Ventral mesencephalon proteome of mice after 6-OHDA nigral lesion and sham grafting [1-293 of 1467]

The substantia nigra of adult C57BL/6 mice was lesioned on one side with 6-hydroxydopamine, which kills dopaminergic neurons. A week later the lesioned nigra received a vehicle injection, mimicking the surgery used for cell grafting, and the ventral mesencephalon containing the lesion and injection site was punched seven days after that.

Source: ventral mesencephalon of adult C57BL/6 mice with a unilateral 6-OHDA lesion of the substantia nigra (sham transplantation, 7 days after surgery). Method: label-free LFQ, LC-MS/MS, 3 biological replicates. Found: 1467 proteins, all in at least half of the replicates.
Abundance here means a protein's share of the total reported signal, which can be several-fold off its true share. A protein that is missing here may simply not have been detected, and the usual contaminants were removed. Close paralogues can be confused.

{"gene_name": "Tuba1b", "accession": "P05213", "abundance (ppm)": 38000}
{"gene_name": "Tubb4b", "accession": "P68372", "abundance (ppm)": 36000}
{"gene_name": "Atp1a3", "accession": "Q6PIC6", "abundance (ppm)": 28000}
{"gene_name": "Actg1", "accession": "P63260", "abundance (ppm)": 24000}
{"gene_name": "Plp1", "accession": "P60202", "abundance (ppm)": 23000}
{"gene_name": "Dpysl2", "accession": "O08553", "abundance (ppm)": 19000}
{"gene_name": "Atp5f1b", "accession": "P56480", "abundance (ppm)": 17000}
{"gene_name": "Ckb", "accession": "Q04447", "abundance (ppm)": 17000}
{"gene_name": "Gapdh", "accession": "P16858", "abundance (ppm)": 17000}
{"gene_name": "Mbp", "accession": "P04370", "abundance (ppm)": 15000}
{"gene_name": "Cnp", "accession": "P16330", "abundance (ppm)": 14000}
{"gene_name": "Pkm", "accession": "P52480", "abundance (ppm)": 12000}
{"gene_name": "Atp5f1a", "accession": "Q03265", "abundance (ppm)": 11000}
{"gene_name": "Sptan1", "accession": "P16546", "abundance (ppm)": 10000}
{"gene_name": "Hspa8", "accession": "P63017", "abundance (ppm)": 10000}
{"gene_name": "Cltc", "accession": "Q68FD5", "abundance (ppm)": 9100}
{"gene_name": "Tubb2a", "accession": "Q7TMM9", "abundance (ppm)": 9000}
{"gene_name": "Eno2", "accession": "P17183", "abundance (ppm)": 8200}
{"gene_name": "Ywhae", "accession": "P62259", "abundance (ppm)": 8000}
{"gene_name": "Ywhaz", "accession": "P63101", "abundance (ppm)": 7300}
{"gene_name": "Sptbn1", "accession": "Q62261", "abundance (ppm)": 7200}
{"gene_name": "Stxbp1", "accession": "O08599", "abundance (ppm)": 7100}
{"gene_name": "Aco2", "accession": "Q99KI0", "abundance (ppm)": 7100}
{"gene_name": "Slc25a4", "accession": "P48962", "abundance (ppm)": 6800}
{"gene_name": "Nefl", "accession": "P08551", "abundance (ppm)": 6800}
{"gene_name": "Mdh2", "accession": "P08249", "abundance (ppm)": 6700}
{"gene_name": "Nefm", "accession": "P08553", "abundance (ppm)": 6600}
{"gene_name": "Atp1b1", "accession": "P14094", "abundance (ppm)": 6500}
{"gene_name": "Eno1", "accession": "P17182", "abundance (ppm)": 6300}
{"gene_name": "Gfap", "accession": "P03995", "abundance (ppm)": 6100}
{"gene_name": "Ldhb", "accession": "P16125", "abundance (ppm)": 6000}
{"gene_name": "Mdh1", "accession": "P14152", "abundance (ppm)": 5700}
{"gene_name": "Aldoa", "accession": "P05064", "abundance (ppm)": 5500}
{"gene_name": "Tpi1", "accession": "P17751", "abundance (ppm)": 5400}
{"gene_name": "Calm3/Calm2/Calm1", "accession": "P0DP28", "abundance (ppm)": 5400}
{"gene_name": "Atp1a2", "accession": "Q6PIE5", "abundance (ppm)": 5300}
{"gene_name": "Hsp90aa1", "accession": "P07901", "abundance (ppm)": 5300}
{"gene_name": "Aldoc", "accession": "P05063", "abundance (ppm)": 5100}
{"gene_name": "Ppia", "accession": "P17742", "abundance (ppm)": 5000}
{"gene_name": "Vdac1", "accession": "Q60932", "abundance (ppm)": 4800}
{"gene_name": "Ina", "accession": "P46660", "abundance (ppm)": 4600}
{"gene_name": "Tubb3", "accession": "Q9ERD7", "abundance (ppm)": 4400}
{"gene_name": "Got1", "accession": "P05201", "abundance (ppm)": 4400}
{"gene_name": "Got2", "accession": "P05202", "abundance (ppm)": 4100}
{"gene_name": "Glul", "accession": "P15105", "abundance (ppm)": 3900}
{"gene_name": "Pebp1", "accession": "P70296", "abundance (ppm)": 3900}
{"gene_name": "Syn1", "accession": "O88935", "abundance (ppm)": 3700}
{"gene_name": "Abat", "accession": "P61922", "abundance (ppm)": 3700}
{"gene_name": "Pgk1", "accession": "P09411", "abundance (ppm)": 3500}
{"gene_name": "Gnao1", "accession": "P18872", "abundance (ppm)": 3400}
{"gene_name": "Tubb5", "accession": "P99024", "abundance (ppm)": 3300}
{"gene_name": "Uchl1", "accession": "Q9R0P9", "abundance (ppm)": 3300}
{"gene_name": "Gpi", "accession": "P06745", "abundance (ppm)": 3200}
{"gene_name": "Stx1b", "accession": "P61264", "abundance (ppm)": 3200}
{"gene_name": "Gdi1", "accession": "P50396", "abundance (ppm)": 3200}
{"gene_name": "Slc1a2", "accession": "P43006", "abundance (ppm)": 3200}
{"gene_name": "Atp6v1a", "accession": "P50516", "abundance (ppm)": 3200}
{"gene_name": "Cfl1", "accession": "P18760", "abundance (ppm)": 3100}
{"gene_name": "Slc25a3", "accession": "Q8VEM8", "abundance (ppm)": 3100}
{"gene_name": "Dnm1", "accession": "P39053", "abundance (ppm)": 3100}
{"gene_name": "Hk1", "accession": "P17710", "abundance (ppm)": 3100}
{"gene_name": "Glud1", "accession": "P26443", "abundance (ppm)": 3000}
{"gene_name": "Basp1", "accession": "Q91XV3", "abundance (ppm)": 3000}
{"gene_name": "Hsp90ab1", "accession": "P11499", "abundance (ppm)": 3000}
{"gene_name": "Dync1h1", "accession": "Q9JHU4", "abundance (ppm)": 3000}
{"gene_name": "Tubb4a", "accession": "Q9D6F9", "abundance (ppm)": 2900}
{"gene_name": "Eef1a1", "accession": "P10126", "abundance (ppm)": 2800}
{"gene_name": "Uqcrc1", "accession": "Q9CZ13", "abundance (ppm)": 2800}
{"gene_name": "Nsf", "accession": "P46460", "abundance (ppm)": 2700}
{"gene_name": "Pgam1", "accession": "Q9DBJ1", "abundance (ppm)": 2700}
{"gene_name": "Ywhag", "accession": "P61982", "abundance (ppm)": 2700}
{"gene_name": "Hspd1", "accession": "P63038", "abundance (ppm)": 2700}
{"gene_name": "Uqcrc2", "accession": "Q9DB77", "abundance (ppm)": 2600}
{"gene_name": "Tuba1a/Tuba3a", "accession": "P68369", "abundance (ppm)": 2600}
{"gene_name": "Prdx6", "accession": "O08709", "abundance (ppm)": 2500}
{"gene_name": "Tuba4a", "accession": "P68368", "abundance (ppm)": 2500}
{"gene_name": "Ca2", "accession": "P00920", "abundance (ppm)": 2500}
{"gene_name": "Ywhaq", "accession": "P68254", "abundance (ppm)": 2400}
{"gene_name": "Ckmt1", "accession": "P30275", "abundance (ppm)": 2400}
{"gene_name": "Hist1h2bp/H2bc12/H2bc4/…", "accession": "Q8CGP2", "abundance (ppm)": 2300}
{"gene_name": "Idh3a", "accession": "Q9D6R2", "abundance (ppm)": 2300}
{"gene_name": "Gnb2", "accession": "P62880", "abundance (ppm)": 2300}
{"gene_name": "Ap2b1", "accession": "Q9DBG3", "abundance (ppm)": 2300}
{"gene_name": "Syn2", "accession": "Q64332", "abundance (ppm)": 2100}
{"gene_name": "Mog", "accession": "Q61885", "abundance (ppm)": 2100}
{"gene_name": "Gdi2", "accession": "Q61598", "abundance (ppm)": 2100}
{"gene_name": "Ncam1", "accession": "P13595", "abundance (ppm)": 2000}
{"gene_name": "Slc25a5", "accession": "P51881", "abundance (ppm)": 2000}
{"gene_name": "Ywhab", "accession": "Q9CQV8", "abundance (ppm)": 2000}
{"gene_name": "Ndrg2", "accession": "Q9QYG0", "abundance (ppm)": 2000}
{"gene_name": "Arf1/Arf3/Arf2", "accession": "P84078", "abundance (ppm)": 1900}
{"gene_name": "Prdx5", "accession": "P99029", "abundance (ppm)": 1900}
{"gene_name": "Slc25a12", "accession": "Q8BH59", "abundance (ppm)": 1900}
{"gene_name": "Slc1a3", "accession": "P56564", "abundance (ppm)": 1900}
{"gene_name": "Pygb", "accession": "Q8CI94", "abundance (ppm)": 1800}
{"gene_name": "Map2", "accession": "P20357", "abundance (ppm)": 1800}
{"gene_name": "Gstm1", "accession": "P10649", "abundance (ppm)": 1800}
{"gene_name": "H2ac12/H2aj/H2ac15/…", "accession": "Q8CGP6", "abundance (ppm)": 1800}
{"gene_name": "Map1a", "accession": "Q9QYR6", "abundance (ppm)": 1800}
{"gene_name": "Atp6v1b2", "accession": "P62814", "abundance (ppm)": 1800}
{"gene_name": "H4c1", "accession": "P62806", "abundance (ppm)": 1800}
{"gene_name": "Snap25", "accession": "P60879", "abundance (ppm)": 1800}
{"gene_name": "Atp5po", "accession": "Q9DB20", "abundance (ppm)": 1800}
{"gene_name": "Atp5pd", "accession": "Q9DCX2", "abundance (ppm)": 1800}
{"gene_name": "Prdx1", "accession": "P35700", "abundance (ppm)": 1700}
{"gene_name": "Uba1", "accession": "Q02053", "abundance (ppm)": 1700}
{"gene_name": "Gnai2", "accession": "P08752", "abundance (ppm)": 1700}
{"gene_name": "Mtco2", "accession": "P00405", "abundance (ppm)": 1700}
{"gene_name": "Gnb1", "accession": "P62874", "abundance (ppm)": 1600}
{"gene_name": "Vdac2", "accession": "Q60930", "abundance (ppm)": 1600}
{"gene_name": "Camk2a", "accession": "P11798", "abundance (ppm)": 1600}
{"gene_name": "Vsnl1", "accession": "P62761", "abundance (ppm)": 1600}
{"gene_name": "Cs", "accession": "Q9CZU6", "abundance (ppm)": 1600}
{"gene_name": "Map1b", "accession": "P14873", "abundance (ppm)": 1600}
{"gene_name": "Ap2a1", "accession": "P17426", "abundance (ppm)": 1600}
{"gene_name": "Tkt", "accession": "P40142", "abundance (ppm)": 1600}
{"gene_name": "Tnr", "accession": "Q8BYI9", "abundance (ppm)": 1600}
{"gene_name": "Vcp", "accession": "Q01853", "abundance (ppm)": 1500}
{"gene_name": "Sod1", "accession": "P08228", "abundance (ppm)": 1500}
{"gene_name": "Syt1", "accession": "P46096", "abundance (ppm)": 1500}
{"gene_name": "Sirt2", "accession": "Q8VDQ8", "abundance (ppm)": 1500}
{"gene_name": "Crmp1", "accession": "P97427", "abundance (ppm)": 1500}
{"gene_name": "Ndufs1", "accession": "Q91VD9", "abundance (ppm)": 1500}
{"gene_name": "Nme1", "accession": "P15532", "abundance (ppm)": 1500}
{"gene_name": "Cox4i1", "accession": "P19783", "abundance (ppm)": 1500}
{"gene_name": "Pdhb", "accession": "Q9D051", "abundance (ppm)": 1400}
{"gene_name": "Atp1b2", "accession": "P14231", "abundance (ppm)": 1400}
{"gene_name": "Ppp2r1a", "accession": "Q76MZ3", "abundance (ppm)": 1400}
{"gene_name": "Myh10", "accession": "Q61879", "abundance (ppm)": 1400}
{"gene_name": "Cntn1", "accession": "P12960", "abundance (ppm)": 1400}
{"gene_name": "Nefh", "accession": "P19246", "abundance (ppm)": 1300}
{"gene_name": "Slc6a11", "accession": "P31650", "abundance (ppm)": 1300}
{"gene_name": "Dst", "accession": "Q91ZU6", "abundance (ppm)": 1300}
{"gene_name": "Sucla2", "accession": "Q9Z2I9", "abundance (ppm)": 1300}
{"gene_name": "Ppp3ca", "accession": "P63328", "abundance (ppm)": 1300}
{"gene_name": "Epb41l3", "accession": "Q9WV92", "abundance (ppm)": 1300}
{"gene_name": "Actbl2", "accession": "Q8BFZ3", "abundance (ppm)": 1300}
{"gene_name": "Hspa4", "accession": "Q61316", "abundance (ppm)": 1300}
{"gene_name": "Arhgdia", "accession": "Q99PT1", "abundance (ppm)": 1300}
{"gene_name": "Calb2", "accession": "Q08331", "abundance (ppm)": 1300}
{"gene_name": "Map6", "accession": "Q7TSJ2", "abundance (ppm)": 1300}
{"gene_name": "Rab3a", "accession": "P63011", "abundance (ppm)": 1300}
{"gene_name": "Pacsin1", "accession": "Q61644", "abundance (ppm)": 1200}
{"gene_name": "Fkbp1a", "accession": "P26883", "abundance (ppm)": 1200}
{"gene_name": "Atp1a1", "accession": "Q8VDN2", "abundance (ppm)": 1200}
{"gene_name": "Septin7", "accession": "O55131", "abundance (ppm)": 1200}
{"gene_name": "Acat1", "accession": "Q8QZT1", "abundance (ppm)": 1200}
{"gene_name": "Ube2v1", "accession": "Q9CZY3", "abundance (ppm)": 1200}
{"gene_name": "Gstp1/Gstp2", "accession": "P19157", "abundance (ppm)": 1200}
{"gene_name": "Dbi", "accession": "P31786", "abundance (ppm)": 1200}
{"gene_name": "Pfkm", "accession": "P47857", "abundance (ppm)": 1200}
{"gene_name": "Anxa5", "accession": "P48036", "abundance (ppm)": 1100}
{"gene_name": "Ldha", "accession": "P06151", "abundance (ppm)": 1100}
{"gene_name": "Rnf213", "accession": "E9Q555", "abundance (ppm)": 1100}
{"gene_name": "Thy1", "accession": "P01831", "abundance (ppm)": 1100}
{"gene_name": "Hspa9", "accession": "P38647", "abundance (ppm)": 1000}
{"gene_name": "Pdia3", "accession": "P27773", "abundance (ppm)": 1000}
{"gene_name": "Dld", "accession": "O08749", "abundance (ppm)": 1000}
{"gene_name": "Hnrnpa2b1", "accession": "O88569", "abundance (ppm)": 1000}
{"gene_name": "Rab6b", "accession": "P61294", "abundance (ppm)": 1000}
{"gene_name": "Ank2", "accession": "Q8C8R3", "abundance (ppm)": 990}
{"gene_name": "Snap91", "accession": "Q61548", "abundance (ppm)": 990}
{"gene_name": "Mif", "accession": "P34884", "abundance (ppm)": 960}
{"gene_name": "Cycs", "accession": "P62897", "abundance (ppm)": 960}
{"gene_name": "Pcsk1n", "accession": "Q9QXV0", "abundance (ppm)": 960}
{"gene_name": "Aldh5a1", "accession": "Q8BWF0", "abundance (ppm)": 960}
{"gene_name": "Stip1", "accession": "Q60864", "abundance (ppm)": 940}
{"gene_name": "Pdha1", "accession": "P35486", "abundance (ppm)": 940}
{"gene_name": "Cox6b1", "accession": "P56391", "abundance (ppm)": 930}
{"gene_name": "Acot7", "accession": "Q91V12", "abundance (ppm)": 930}
{"gene_name": "Qdpr", "accession": "Q8BVI4", "abundance (ppm)": 920}
{"gene_name": "Hnrnpk", "accession": "P61979", "abundance (ppm)": 920}
{"gene_name": "Ndufa4", "accession": "Q62425", "abundance (ppm)": 910}
{"gene_name": "Cand1", "accession": "Q6ZQ38", "abundance (ppm)": 910}
{"gene_name": "Rac1/Rac3/Rac2", "accession": "P63001", "abundance (ppm)": 900}
{"gene_name": "Rtn4", "accession": "Q99P72", "abundance (ppm)": 900}
{"gene_name": "Ogdh", "accession": "Q60597", "abundance (ppm)": 900}
{"gene_name": "Atp2b1", "accession": "G5E829", "abundance (ppm)": 880}
{"gene_name": "Napb", "accession": "P28663", "abundance (ppm)": 880}
{"gene_name": "Ywhah", "accession": "P68510", "abundance (ppm)": 880}
{"gene_name": "Pfkp", "accession": "Q9WUA3", "abundance (ppm)": 880}
{"gene_name": "Eef2", "accession": "P58252", "abundance (ppm)": 880}
{"gene_name": "Tppp", "accession": "Q7TQD2", "abundance (ppm)": 870}
{"gene_name": "Atp6v1e1", "accession": "P50518", "abundance (ppm)": 870}
{"gene_name": "Prdx2", "accession": "Q61171", "abundance (ppm)": 860}
{"gene_name": "Vdac3", "accession": "Q60931", "abundance (ppm)": 860}
{"gene_name": "Hspa12a", "accession": "Q8K0U4", "abundance (ppm)": 860}
{"gene_name": "Sdha", "accession": "Q8K2B3", "abundance (ppm)": 860}
{"gene_name": "Synj1", "accession": "Q8CHC4", "abundance (ppm)": 860}
{"gene_name": "Mapt", "accession": "P10637", "abundance (ppm)": 860}
{"gene_name": "Pgm1", "accession": "Q9D0F9", "abundance (ppm)": 850}
{"gene_name": "Ncdn", "accession": "Q9Z0E0", "abundance (ppm)": 850}
{"gene_name": "Syp", "accession": "Q62277", "abundance (ppm)": 850}
{"gene_name": "H3-3a/H3-5/H3c2/…", "accession": "P84244", "abundance (ppm)": 840}
{"gene_name": "Cd81", "accession": "P35762", "abundance (ppm)": 840}
{"gene_name": "Vim", "accession": "P20152", "abundance (ppm)": 830}
{"gene_name": "Atp2a2", "accession": "O55143", "abundance (ppm)": 820}
{"gene_name": "Atp5pb", "accession": "Q9CQQ7", "abundance (ppm)": 820}
{"gene_name": "Atp5f1c", "accession": "Q91VR2", "abundance (ppm)": 820}
{"gene_name": "Dlat", "accession": "Q8BMF4", "abundance (ppm)": 820}
{"gene_name": "Bin1", "accession": "O08539", "abundance (ppm)": 820}
{"gene_name": "Gpd2", "accession": "Q64521", "abundance (ppm)": 810}
{"gene_name": "Dnm1l", "accession": "Q8K1M6", "abundance (ppm)": 810}
{"gene_name": "Immt", "accession": "Q8CAQ8", "abundance (ppm)": 810}
{"gene_name": "H1-4", "accession": "P43274", "abundance (ppm)": 800}
{"gene_name": "Ndufv1", "accession": "Q91YT0", "abundance (ppm)": 800}
{"gene_name": "Fh", "accession": "P97807", "abundance (ppm)": 790}
{"gene_name": "Sh3gl2", "accession": "Q62420", "abundance (ppm)": 790}
{"gene_name": "Cyc1", "accession": "Q9D0M3", "abundance (ppm)": 780}
{"gene_name": "Wdr1", "accession": "O88342", "abundance (ppm)": 770}
{"gene_name": "Cox5a", "accession": "P12787", "abundance (ppm)": 770}
{"gene_name": "Ap2m1", "accession": "P84091", "abundance (ppm)": 770}
{"gene_name": "Snca", "accession": "O55042", "abundance (ppm)": 760}
{"gene_name": "Slc3a2", "accession": "P10852", "abundance (ppm)": 760}
{"gene_name": "Atl1", "accession": "Q8BH66", "abundance (ppm)": 750}
{"gene_name": "Hspe1", "accession": "Q64433", "abundance (ppm)": 740}
{"gene_name": "Fscn1", "accession": "Q61553", "abundance (ppm)": 740}
{"gene_name": "Idh3g", "accession": "P70404", "abundance (ppm)": 740}
{"gene_name": "Eef1a2", "accession": "P62631", "abundance (ppm)": 740}
{"gene_name": "Actn1", "accession": "Q7TPR4", "abundance (ppm)": 740}
{"gene_name": "Sod2", "accession": "P09671", "abundance (ppm)": 730}
{"gene_name": "Rtn3", "accession": "Q9ES97", "abundance (ppm)": 730}
{"gene_name": "Atp6v1h", "accession": "Q8BVE3", "abundance (ppm)": 730}
{"gene_name": "Mag", "accession": "P20917", "abundance (ppm)": 720}
{"gene_name": "Hspa5", "accession": "P20029", "abundance (ppm)": 720}
{"gene_name": "Hint1", "accession": "P70349", "abundance (ppm)": 720}
{"gene_name": "Npepps", "accession": "Q11011", "abundance (ppm)": 710}
{"gene_name": "Septin6", "accession": "Q9R1T4", "abundance (ppm)": 710}
{"gene_name": "Camk2b", "accession": "P28652", "abundance (ppm)": 700}
{"gene_name": "Pfn1", "accession": "P62962", "abundance (ppm)": 700}
{"gene_name": "Ndufa10", "accession": "Q99LC3", "abundance (ppm)": 700}
{"gene_name": "Rab2a", "accession": "P53994", "abundance (ppm)": 700}
{"gene_name": "Nfasc", "accession": "Q810U3", "abundance (ppm)": 690}
{"gene_name": "Pura", "accession": "P42669", "abundance (ppm)": 690}
{"gene_name": "Pdxk", "accession": "Q8K183", "abundance (ppm)": 690}
{"gene_name": "Hspa4l", "accession": "P48722", "abundance (ppm)": 690}
{"gene_name": "Fasn", "accession": "P19096", "abundance (ppm)": 680}
{"gene_name": "Ap2a2", "accession": "P17427", "abundance (ppm)": 680}
{"gene_name": "Rps27a/Uba52/Ubb/…", "accession": "P62983", "abundance (ppm)": 680}
{"gene_name": "Bcan", "accession": "Q61361", "abundance (ppm)": 680}
{"gene_name": "Canx", "accession": "P35564", "abundance (ppm)": 680}
{"gene_name": "Sncb", "accession": "Q91ZZ3", "abundance (ppm)": 670}
{"gene_name": "Cap1", "accession": "P40124", "abundance (ppm)": 670}
{"gene_name": "Vamp2", "accession": "P63044", "abundance (ppm)": 670}
{"gene_name": "Ahcyl1", "accession": "Q80SW1", "abundance (ppm)": 660}
{"gene_name": "Tf", "accession": "Q921I1", "abundance (ppm)": 660}
{"gene_name": "Dpysl5", "accession": "Q9EQF6", "abundance (ppm)": 650}
{"gene_name": "Aldh2", "accession": "P47738", "abundance (ppm)": 640}
{"gene_name": "Vat1l", "accession": "Q80TB8", "abundance (ppm)": 640}
{"gene_name": "Slc25a11", "accession": "Q9CR62", "abundance (ppm)": 630}
{"gene_name": "Hadha", "accession": "Q8BMS1", "abundance (ppm)": 630}
{"gene_name": "Ran", "accession": "P62827", "abundance (ppm)": 620}
{"gene_name": "Uqcrfs1", "accession": "Q9CR68", "abundance (ppm)": 620}
{"gene_name": "Slc12a5", "accession": "Q91V14", "abundance (ppm)": 620}
{"gene_name": "Rab7a", "accession": "P51150", "abundance (ppm)": 620}
{"gene_name": "Atp6v1c1", "accession": "Q9Z1G3", "abundance (ppm)": 610}
{"gene_name": "Rtn1", "accession": "Q8K0T0", "abundance (ppm)": 610}
{"gene_name": "Atp2b2", "accession": "Q9R0K7", "abundance (ppm)": 610}
{"gene_name": "Csrp1", "accession": "P97315", "abundance (ppm)": 600}
{"gene_name": "Amph", "accession": "Q7TQF7", "abundance (ppm)": 600}
{"gene_name": "Gpm6a", "accession": "P35802", "abundance (ppm)": 590}
{"gene_name": "Rab14", "accession": "Q91V41", "abundance (ppm)": 590}
{"gene_name": "Rab1b", "accession": "Q9D1G1", "abundance (ppm)": 590}
{"gene_name": "Cisd1", "accession": "Q91WS0", "abundance (ppm)": 590}
{"gene_name": "Sfxn3", "accession": "Q91V61", "abundance (ppm)": 590}
{"gene_name": "Otub1", "accession": "Q7TQI3", "abundance (ppm)": 580}
{"gene_name": "Rhoa", "accession": "Q9QUI0", "abundance (ppm)": 580}
{"gene_name": "Gstm5", "accession": "P48774", "abundance (ppm)": 570}
{"gene_name": "Slc4a4", "accession": "O88343", "abundance (ppm)": 570}
{"gene_name": "Sv2a", "accession": "Q9JIS5", "abundance (ppm)": 570}
{"gene_name": "Atp6v0a1", "accession": "Q9Z1G4", "abundance (ppm)": 570}
{"gene_name": "Tomm70", "accession": "Q9CZW5", "abundance (ppm)": 560}
{"gene_name": "Hpca", "accession": "P84075", "abundance (ppm)": 560}
{"gene_name": "Atp6v1g2", "accession": "Q9WTT4", "abundance (ppm)": 560}
{"gene_name": "Fabp5", "accession": "Q05816", "abundance (ppm)": 560}
{"gene_name": "Atp5mf", "accession": "P56135", "abundance (ppm)": 560}
{"gene_name": "Cct2", "accession": "P80314", "abundance (ppm)": 550}
{"gene_name": "Usp5", "accession": "P56399", "abundance (ppm)": 550}
{"gene_name": "Cox7a2", "accession": "P48771", "abundance (ppm)": 550}
{"gene_name": "Capza2", "accession": "P47754", "abundance (ppm)": 540}
{"gene_name": "Tpm3", "accession": "P21107", "abundance (ppm)": 540}
{"gene_name": "Ndufs2", "accession": "Q91WD5", "abundance (ppm)": 530}
{"gene_name": "Pygm", "accession": "Q9WUB3", "abundance (ppm)": 530}
{"gene_name": "Rap1b", "accession": "Q99JI6", "abundance (ppm)": 520}
{"gene_name": "Gap43", "accession": "P06837", "abundance (ppm)": 520}
{"gene_name": "Tufm", "accession": "Q8BFR5", "abundance (ppm)": 520}
{"gene_name": "Cadps", "accession": "Q80TJ1", "abundance (ppm)": 510}
{"gene_name": "Mapk1", "accession": "P63085", "abundance (ppm)": 510}
{"gene_name": "Gad2", "accession": "P48320", "abundance (ppm)": 510}
{"gene_name": "Cbr1", "accession": "P48758", "abundance (ppm)": 500}
{"gene_name": "Tagln3", "accession": "Q9R1Q8", "abundance (ppm)": 490}
{"gene_name": "Myo5a", "accession": "Q99104", "abundance (ppm)": 490}
{"gene_name": "Add1", "accession": "Q9QYC0", "abundance (ppm)": 490}

Hemoglobin beta and alpha chains and albumin rank unusually high, so blood contributes substantially to this sample, possibly related to the injection track. The astrocyte intermediate filament Gfap is also prominent, as expected near a toxic lesion and needle injury.